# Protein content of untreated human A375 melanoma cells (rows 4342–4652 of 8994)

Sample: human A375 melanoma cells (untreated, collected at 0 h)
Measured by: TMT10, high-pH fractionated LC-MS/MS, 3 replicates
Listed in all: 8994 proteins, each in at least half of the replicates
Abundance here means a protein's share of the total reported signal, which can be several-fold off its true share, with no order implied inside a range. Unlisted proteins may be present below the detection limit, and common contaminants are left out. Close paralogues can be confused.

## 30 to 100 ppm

ATF1
OXR1
PDZD8
PODXL
SZRD1

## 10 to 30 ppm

ABCB1
ACADSB
ACOX3
ADAM17
AFTPH
AGAP3
AHR
AKAP10
ALAD
ALG8
ANKMY2
ANKRD11
ANKS1A
ARHGAP4
ARL2BP
ASF1A
ATAD5
ATG101
ATG9A
ATP6V0A2
ATP6V1F
BCL7C
BCS1L
BEND3
BICD1
BLOC1S6
BOLA3
BORCS5
BRIP1
C11orf68
C1orf198
C2orf49
CALCOCO1
CANT1
CAP2
CARHSP1
CASKIN2
CCDC71L
CCDC97
CCND1
CCNL1
CCPG1
CDC42EP4
CDS2
CENPQ
CGN
CHCHD4
CHD9
CHKA
CKS1B
CMTR2
CNOT11
CNPY3
CNTNAP1
COL4A1
COMMD10
COPS8
COQ5
COQ6
COQ9
CREG1
CRELD2
CRIPT
CSTF2T
CTH
CTHRC1
CTNNAL1
CUEDC2
CUL7
CUSTOS
CYBC1
CYP20A1
DDX28
DGCR8
DHRS11
DHTKD1
DHX35
DIAPH3
DMAC2
DMXL1
DNAJC17
DNAJC6
DNASE2
DNPH1
DPP7
EHD3
EIF4E2
EIF4ENIF1
ELP4
ENOSF1
EOGT
EPHA3
ERAL1
ERBB3
ERVK3-1
EXOC6B
FAHD2A/FAHD2B
FAIM
FBXO7
FCHO2
FGD4
FOXK2
FUCA1
GATB
GCA
GEMIN7
GINS1
GLB1
GLCE
GLT8D1
GNPDA2
GOLGA7
GOLT1B
GPALPP1
GRPEL2
H0YC42, Tumor protein D52
H2AC25/H2AC7/H2AC4
HAUS4
HAUS5
HIBADH
HLCS
HOXB8
HSPA12A
HSPA2
IBTK
ICAM1
IGSF8
IKBKB
INO80
INPP4B
ISG20
KANSL1
KATNB1
KCTD10
KDM3A
KDM4A
KLC4
LAMTOR4
LCLAT1
LDAH
LPCAT3
LRP8
LSM14B
MAPKAP1
MAPRE3
MBD1
MBLAC2
MBOAT7
MEAK7
MECR
MED13L
MED18
MED27
METTL14
MIEN1
MIER1
MIOS
MIS18A
MLF2
MMTAG2
MOCS2
MRPL16
MRPL20
MRPL23
MRPL30
MRPL52
MRPS17
MTA3
MTG1
MTMR2
MTX2
MVD
NCOA3
NDUFB9
NID1
NKIRAS1
NOP10
NR2C2
NR2C2AP
NSMCE4A
NT5DC3
ODF2
OSBPL6
OSGEP
PAN3
PANK2
PBXIP1
PDCD2
PDCD2L
PDF
PDGFRB
PDXK
PEX5
PHACTR4
PHKA1
PIH1D1
PIK3R1
PIKFYVE
PKMYT1
PLAUR
PLBD2
PMF1
POM121
POP7
PPP1R2/PPP1R2B
PRKRA
PRNP
PRR12
PRSS23
PTTG1IP
PYM1
QPCTL
QRSL1
RABEPK
RAD54B
RARS2
RBCK1
RBL1
RBM7
RCOR3
RDH14
RFX1
RGPD5
RIMOC1
RING1
RIPK2
RMC1
RNF220
RNF31
RP9
RPS6KA4
RTN4IP1
RWDD4
RYBP
S100B
SATB2
SCO2
SEC11C
SELENOF
SELENOH
SELENOT
SIPA1
SKP2
SLC25A32
SLC30A1
SLC30A7
SLC33A1
SMIM20
SMURF2
SNCA
SNIP1
SNRNP27
SNRPE
SNX18
SNX30
SP1
SPG7
STARD13
STAT2
STK11IP
STX8
SUPT20H
SUV39H2
TAF4
TANGO6
TAOK2
TBL1X
TCP11L1
TDRD7
TEX2
TFAP4
THAP12
THNSL1
TIMMDC1
TMED5
TMEM30A
TNS1
TRAM1
TRAPPC2L
TRIM2
TRPV2
TTPAL
TUT1
UPF3B
UQCC1
UQCR10
USP32
UXT
VARS2
VIPAS39
VKORC1
VPS13A
VPS51
VTI1B
WASHC3
WDR41
WDR47
WFS1
WRAP53
XAGE1A
ZBTB11
ZFP36L1
ZNF330
ZNF512
ZNF830
ZNHIT3